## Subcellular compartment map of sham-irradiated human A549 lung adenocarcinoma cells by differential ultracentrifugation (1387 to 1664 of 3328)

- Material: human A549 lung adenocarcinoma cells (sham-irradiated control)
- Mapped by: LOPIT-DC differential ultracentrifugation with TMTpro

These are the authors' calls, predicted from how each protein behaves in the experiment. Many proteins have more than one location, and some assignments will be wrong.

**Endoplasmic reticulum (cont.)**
Gene	Description	Note
BORCS7	BLOC-1-related complex subunit 7	UniProt gives lysosome
BRI3BP	BRI3-binding protein	UniProt gives mitochondrion
BSCL2	Seipin	
C18orf32	UPF0729 protein C18orf32	
CALR	Calreticulin	
CALU	Calumenin	
CAMLG	Guided entry of tail-anchored proteins factor CAMLG	
CANX	Calnexin	
CCDC134	Coiled-coil domain-containing protein 134	
CCDC47	PAT complex subunit CCDC47	
CCN1	CCN family member 1	UniProt gives secreted
CCN2	CCN family member 2	UniProt gives secreted and extracellular space
CCPG1	Cell cycle progression protein 1	UniProt gives cytoplasmic granule membrane
CCZ1B	Vacuolar fusion protein CCZ1 homolog B	UniProt gives lysosome
CD63	CD63 antigen	UniProt gives cell membrane and lysosome
CDC42EP4	Cdc42 effector protein 4	UniProt gives endomembrane system and cytoplasm
CDH1	Cadherin-1	UniProt gives cell junction and adherens junction
CDH4	Cadherin-4	UniProt gives cell membrane
CDIPT	CDP-diacylglycerol--inositol 3-phosphatidyltransferase	
CDK5RAP3	CDK5 regulatory subunit-associated protein 3	
CDKAL1	Threonylcarbamoyladenosine tRNA methylthiotransferase	
CDS2	Phosphatidate cytidylyltransferase 2	
CEPT1	Choline/ethanolaminephosphotransferase 1	
CERS2	Ceramide synthase 2	
CERS5	Ceramide synthase 5	
CERS6	Ceramide synthase 6	
CES1	Liver carboxylesterase 1	
CES2	Cocaine esterase	
CHMP7	Charged multivesicular body protein 7	UniProt gives cytoplasm and nucleus
CHP1	Calcineurin B homologous protein 1	
CISD2	CDGSH iron-sulfur domain-containing protein 2	
CKAP4	Cytoskeleton-associated protein 4	
CLCC1	Chloride channel CLIC-like protein 1	
CLCN7	H(+)/Cl(-) exchange transporter 7	UniProt gives lysosome
CLGN	Calmegin	
CLIC4	Chloride intracellular channel protein 4	
CLPTM1	Putative lipid scramblase CLPTM1	
CLPTM1L	Lipid scramblase CLPTM1L	
CLU	Clusterin	
CNPY2	Protein canopy homolog 2	
CNPY3	Protein canopy homolog 3	
CNPY4	Protein canopy homolog 4	UniProt gives secreted
CNST	Consortin	UniProt gives cell membrane and Golgi
CNTNAP1	Contactin-associated protein 1	
COL12A1	Collagen alpha-1(XII) chain	UniProt gives secreted and extracellular space
COL18A1	Collagen alpha-1(XVIII) chain	UniProt gives secreted and extracellular space
COL5A2	Collagen alpha-2(V) chain	UniProt gives secreted and extracellular space
COL6A1	Collagen alpha-1(VI) chain	UniProt gives secreted and extracellular space
COL7A1	Collagen alpha-1(VII) chain	UniProt gives secreted and extracellular space
COLGALT1	Procollagen galactosyltransferase 1	
COMMD1	COMM domain-containing protein 1	UniProt gives nucleus and cytoplasm
COMT	Catechol O-methyltransferase	UniProt gives cytoplasm and cell membrane
CPLX2	Complexin-2	UniProt gives cytoplasm and cytosol
CRELD1	Protein disulfide isomerase CRELD1	
CRELD2	Protein disulfide isomerase CRELD2	
CRIM1	Cysteine-rich motor neuron 1 protein	UniProt gives secreted and cell membrane
CROT	Peroxisomal carnitine O-octanoyltransferase	UniProt gives peroxisome
CRTAP	Cartilage-associated protein	UniProt gives secreted and extracellular space
CST3	Cystatin-C	UniProt gives secreted
CXCL5	C-X-C motif chemokine 5	UniProt gives secreted
CYB5R3	NADH-cytochrome b5 reductase 3	
CYBA	Cytochrome b-245 light chain	UniProt gives cell membrane
CYBC1	Cytochrome b-245 chaperone 1	
CYBRD1	Plasma membrane ascorbate-dependent reductase CYBRD1	UniProt gives cell membrane and apical cell membrane
CYP20A1	Cytochrome P450 20A1	
CYP2S1	Cytochrome P450 2S1	
CYP4F11	Cytochrome P450 4F11	
CYP51A1	Lanosterol 14-alpha demethylase	
DAD1	Dolichyl-diphosphooligosaccharide--protein glycosyltransferase subunit DAD1	
DDOST	Dolichyl-diphosphooligosaccharide--protein glycosyltransferase 48 kDa subunit	
DDRGK1	DDRGK domain-containing protein 1	
DGAT1	Diacylglycerol O-acyltransferase 1	
DHCR7	7-dehydrocholesterol reductase	
DHRS3	Short-chain dehydrogenase/reductase 3	
DHRS7	Dehydrogenase/reductase SDR family member 7	
DHRS7B	Dehydrogenase/reductase SDR family member 7B	
DHRSX	Polyprenol dehydrogenase	UniProt gives lipid droplet and secreted
DNAJB11	DnaJ homolog subfamily B member 11	
DNAJB12	DnaJ homolog subfamily B member 12	
DNAJB14	DnaJ homolog subfamily B member 14	
DNAJC1	DnaJ homolog subfamily C member 1	
DNAJC10	DnaJ homolog subfamily C member 10	
DNAJC25	DnaJ homolog subfamily C member 25	
DNAJC3	DnaJ homolog subfamily C member 3	
DNAJC5	DnaJ homolog subfamily C member 5	UniProt gives cytoplasm and cytosol
DNAJC7	DnaJ homolog subfamily C member 7	UniProt gives cytoplasm and nucleus
DPAGT1	UDP-N-acetylglucosamine--dolichyl-phosphate N-acetylglucosaminephosphotransferase	
DPM1	Dolichol-phosphate mannosyltransferase subunit 1	
DPM3	Dolichol-phosphate mannosyltransferase subunit 3	
DPY19L1	Protein C-mannosyl-transferase DPY19L1	
DPY19L3	Protein C-mannosyl-transferase DPY19L3	
EEA1	Early endosome antigen 1	UniProt gives cytoplasm and early endosome membrane
ELMOD2	ELMO domain-containing protein 2	
ELOVL1	Very long chain fatty acid elongase 1	
ELOVL5	Very long chain fatty acid elongase 5	
EMC1	ER membrane protein complex subunit 1	
EMC10	ER membrane protein complex subunit 10	
EMC2	ER membrane protein complex subunit 2	
EMC3	ER membrane protein complex subunit 3	
EMC4	ER membrane protein complex subunit 4	
EMC7	Endoplasmic reticulum membrane protein complex subunit 7	
EMC8	ER membrane protein complex subunit 8	
EOGT	EGF domain-specific O-linked N-acetylglucosamine transferase	
EPHX1	Epoxide hydrolase 1	
EPHX2	Bifunctional epoxide hydrolase 2	UniProt gives cytoplasm and peroxisome
ERAP1	Endoplasmic reticulum aminopeptidase 1	
ERLEC1	Endoplasmic reticulum lectin 1	
ERLIN1	Erlin-1	
ERLIN2	Erlin-2	
ERMP1	Endoplasmic reticulum metallopeptidase 1	
ERN1	Serine/threonine-protein kinase/endoribonuclease IRE1	
ERO1A	ERO1-like protein alpha	
ERP29	Endoplasmic reticulum resident protein 29	
ERP44	Endoplasmic reticulum resident protein 44	
ESYT1	Extended synaptotagmin-1	
FADS1	Acyl-CoA (8-3)-desaturase	
FADS2	Acyl-CoA 6-desaturase	
FAF2	FAS-associated factor 2	
FAT1	Protocadherin Fat 1	UniProt gives cell membrane and nucleus
FBN2	Fibrillin-2	UniProt gives secreted and extracellular space
FDFT1	Squalene synthase	
FKBP10	Peptidyl-prolyl cis-trans isomerase FKBP10	
FKBP11	Peptidyl-prolyl cis-trans isomerase FKBP11	
FKBP14	Peptidyl-prolyl cis-trans isomerase FKBP14	
FKBP15	FK506-binding protein 15	UniProt gives cytoplasm and cell projection
FKBP2	Peptidyl-prolyl cis-trans isomerase FKBP2	
FKBP7	Peptidyl-prolyl cis-trans isomerase FKBP7	
FKBP9	Peptidyl-prolyl cis-trans isomerase FKBP9	
FN1	Fibronectin	UniProt gives secreted and extracellular space
FNDC3A	Fibronectin type-III domain-containing protein 3A	UniProt gives Golgi
FNDC3B	Fibronectin type III domain-containing protein 3B	
FSTL1	Follistatin-related protein 1	UniProt gives secreted
G6PC3	Glucose-6-phosphatase 3	
GANAB	Neutral alpha-glucosidase AB	
GGCX	Vitamin K-dependent gamma-carboxylase	
GGT7	Glutathione hydrolase 7	
GHDC	GH3 domain-containing protein	
GJA1	Gap junction alpha-1 protein	
GPAA1	GPI-anchor transamidase component GPAA1	
GPAT3	Glycerol-3-phosphate acyltransferase 3	
GPAT4	Glycerol-3-phosphate acyltransferase 4	
GPC1	Glypican-1	UniProt gives cell membrane and endosome
GPX8	Probable glutathione peroxidase 8	
GRAMD1A	Protein Aster-A	
GRAMD1B	Protein Aster-B	
GXYLT1	Glucoside xylosyltransferase 1	
H6PD	GDH/6PGL endoplasmic bifunctional protein	
HACD2	Very-long-chain (3R)-3-hydroxyacyl-CoA dehydratase 2	
HACD3	Very-long-chain (3R)-3-hydroxyacyl-CoA dehydratase 3	
HBD	Hemoglobin subunit delta	
HERPUD1	Homocysteine-responsive endoplasmic reticulum-resident ubiquitin-like domain member 1 protein	
HM13	Signal peptide peptidase	
HMOX1	Heme oxygenase 1	
HMOX2	Heme oxygenase 2	
HSD17B11	Estradiol 17-beta-dehydrogenase 11	
HSD17B12	Very-long-chain 3-oxoacyl-CoA reductase	
HSD17B7	3-keto-steroid reductase/17-beta-hydroxysteroid dehydrogenase 7	
HSP90B1	Endoplasmin	
HSPA13	Heat shock 70 kDa protein 13	
HSPA5	Endoplasmic reticulum chaperone BiP	
HTATIP2	Protein HTATIP2	UniProt gives cytoplasm
HYOU1	Hypoxia up-regulated protein 1	
ICMT	Protein-S-isoprenylcysteine O-methyltransferase	
IGFBP4	Insulin-like growth factor-binding protein 4	UniProt gives secreted
IGFBP7	Insulin-like growth factor-binding protein 7	UniProt gives secreted
IKBIP	Inhibitor of nuclear factor kappa-B kinase-interacting protein	
ILVBL	2-hydroxyacyl-CoA lyase 2	
ITM2C	Integral membrane protein 2C	UniProt gives lysosome and cell membrane
ITPR3	Inositol 1,4,5-trisphosphate-gated calcium channel ITPR3	
JAG1	Protein jagged-1	
JAGN1	Protein jagunal homolog 1	
KCNMA1	Calcium-activated potassium channel subunit alpha-1	UniProt gives cell membrane
KIF16B	Kinesin-like protein KIF16B	UniProt gives cytoplasm and cytoskeleton
KTN1	Kinectin	
KXD1	KxDL motif-containing protein 1	UniProt gives lysosome
LAMA3	Laminin subunit alpha-3	UniProt gives secreted and extracellular space
LAMA5	Laminin subunit alpha-5	UniProt gives secreted and extracellular space
LAMB2	Laminin subunit beta-2	UniProt gives secreted and extracellular space
LAMC1	Laminin subunit gamma-1	UniProt gives secreted and extracellular space
LCLAT1	Lysocardiolipin acyltransferase 1	
LDAH	Lipid droplet-associated hydrolase	
LGALS3BP	Galectin-3-binding protein	UniProt gives secreted and extracellular space
LMF2	Lipase maturation factor 2	
LNPK	Endoplasmic reticulum junction formation protein lunapark	
LONP2	Lon protease homolog 2, peroxisomal	UniProt gives peroxisome
LPCAT1	Lysophosphatidylcholine acyltransferase 1	
LPCAT2	Lysophosphatidylcholine acyltransferase 2	
LPCAT3	Lysophospholipid acyltransferase 5	
LPCAT4	Lysophospholipid acyltransferase LPCAT4	
LPGAT1	Acyl-CoA:lysophosphatidylglycerol acyltransferase 1	
LRPAP1	Alpha-2-macroglobulin receptor-associated protein	
LSS	Lanosterol synthase	
MAGT1	Dolichyl-diphosphooligosaccharide--protein glycosyltransferase subunit MAGT1	
MANF	Mesencephalic astrocyte-derived neurotrophic factor	
MARCHF6	E3 ubiquitin-protein ligase MARCHF6	
MBOAT7	Membrane-bound acylglycerophosphatidylinositol O-acyltransferase MBOAT7	
MEGF8	Multiple epidermal growth factor-like domains protein 8	
MESD	LRP chaperone MESD	
MFGE8	Lactadherin	
MGLL	Monoglyceride lipase	UniProt gives cytoplasm and cytosol
MGST1	Microsomal glutathione S-transferase 1	
MIA2	Melanoma inhibitory activity protein 2	
MIA3	Transport and Golgi organization protein 1 homolog	
MINPP1	Multiple inositol polyphosphate phosphatase 1	
MLEC	Malectin	
MMGT1	ER membrane protein complex subunit 5	
MOSPD2	Motile sperm domain-containing protein 2	
MPDU1	Mannose-P-dolichol utilization defect 1 protein	
MSMO1	Methylsterol monooxygenase 1	
MXRA7	Matrix-remodeling-associated protein 7	
MYDGF	Myeloid-derived growth factor	
MYO1B	Unconventional myosin-Ib	
NAT14	Probable N-acetyltransferase 14	
NBAS	NBAS subunit of NRZ tethering complex	
NCEH1	Neutral cholesterol ester hydrolase 1	
NCLN	BOS complex subunit NCLN	
NCSTN	Nicastrin	
NENF	Neudesin	
NFXL1	NF-X1-type zinc finger protein NFXL1	
NHERF1	Na(+)/H(+) exchange regulatory cofactor NHE-RF1	UniProt gives cytoplasm and apical cell membrane
NRP1	Neuropilin-1	UniProt gives secreted and mitochondrion
NRP2	Neuropilin-2	
NSDHL	Sterol-4-alpha-carboxylate 3-dehydrogenase, decarboxylating	
ODR4	Protein odr-4 homolog	
OGFOD3	2-oxoglutarate and iron-dependent oxygenase domain-containing protein 3	
OS9	Protein OS-9	
OSBPL5	Oxysterol-binding protein-related protein 5	
OSBPL8	Oxysterol-binding protein-related protein 8	
OSMR	Oncostatin-M-specific receptor subunit beta	
P3H1	Prolyl 3-hydroxylase 1	
P3H2	Prolyl 3-hydroxylase 2	
P3H3	Prolyl 3-hydroxylase 3	
P3H4	Endoplasmic reticulum protein SC65	
P4HA1	Prolyl 4-hydroxylase subunit alpha-1	
P4HA2	Prolyl 4-hydroxylase subunit alpha-2	
P4HB	Protein disulfide-isomerase	
P4HTM	Transmembrane prolyl 4-hydroxylase	
PAFAH2	Platelet-activating factor acetylhydrolase 2, cytoplasmic	
PAPPA	Pappalysin-1	UniProt gives secreted
PBXIP1	Pre-B-cell leukemia transcription factor-interacting protein 1	UniProt gives cytoplasm and cytoskeleton
PCYOX1	Prenylcysteine oxidase 1	UniProt gives lysosome
PDIA3	Protein disulfide-isomerase A3	
PDIA4	Protein disulfide-isomerase A4	
PDIA5	Protein disulfide-isomerase A5	
PDIA6	Protein disulfide-isomerase A6	
PEX1	Peroxisomal ATPase PEX1	UniProt gives cytoplasm and cytosol
PEX26	Peroxisome assembly protein 26	UniProt gives peroxisome
PEX6	Peroxisomal ATPase PEX6	UniProt gives cytoplasm and cytosol
PGRMC1	Membrane-associated progesterone receptor component 1	
PGRMC2	Membrane-associated progesterone receptor component 2	
PI4K2A	Phosphatidylinositol 4-kinase type 2-alpha	UniProt gives Golgi and membrane raft
PIGK	GPI-anchor transamidase	
PIGO	GPI ethanolamine phosphate transferase 3, catalytic subunit	
PIGS	GPI-anchor transamidase component PIGS	
PIGT	GPI-anchor transamidase component PIGT	
PIGX	GPI alpha-1,4-mannosyltransferase I, stabilizing subunit	
PKD2	Polycystin-2	
PLAUR	Urokinase plasminogen activator surface receptor	UniProt gives cell membrane and cell projection
PLOD1	Procollagen-lysine,2-oxoglutarate 5-dioxygenase 1	
PLOD2	Procollagen-lysine,2-oxoglutarate 5-dioxygenase 2	
PLOD3	Multifunctional procollagen lysine hydroxylase and glycosyltransferase LH3	
PLPP6	Polyisoprenoid diphosphate/phosphate phosphohydrolase PLPP6	
PNPLA6	Patatin-like phospholipase domain-containing protein 6	
POFUT1	GDP-fucose protein O-fucosyltransferase 1	
POGLUT1	Protein O-glucosyltransferase 1	
POGLUT2	Protein O-glucosyltransferase 2	
POGLUT3	Protein O-glucosyltransferase 3	
POMT1	Protein O-mannosyl-transferase 1	
PON2	Serum paraoxonase/arylesterase 2	
PON3	Serum paraoxonase/lactonase 3	UniProt gives secreted and extracellular space
POR	NADPH--cytochrome P450 reductase	
PPIB	Peptidyl-prolyl cis-trans isomerase B	
PPIC	Peptidyl-prolyl cis-trans isomerase C	UniProt gives cytoplasm
PRDX4	Peroxiredoxin-4	
PREB	Guanine nucleotide-exchange factor SEC12	
PRKCSH	Glucosidase 2 subunit beta	
PRXL2A	Peroxiredoxin-like 2A	UniProt gives cytoplasm and secreted
PTDSS1	Phosphatidylserine synthase 1	